# VIT_18s0001g00190 AAA+ ATPase domain-containing protein, Vitis vinifera [F6H0B6]

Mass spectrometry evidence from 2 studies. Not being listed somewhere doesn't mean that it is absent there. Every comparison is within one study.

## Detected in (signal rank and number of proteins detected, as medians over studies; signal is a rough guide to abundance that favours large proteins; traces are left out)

• leaf (Vitis vinifera with Grapevine red blotch virus) | #74 of 3000 (1 study)
• leaf | #82 of 2900 (1 study)
• young leaf | #99 of 2400 (1 study)
• young leaf (Vitis vinifera with Grapevine red blotch virus) | #100 of 2400 (1 study)
• leaf petiole (Vitis vinifera with Grapevine red blotch virus) | #540 of 4000 (1 study)
• leaf petiole | #550 of 3900 (1 study)
• berry skin | #660 of 940 (1 study)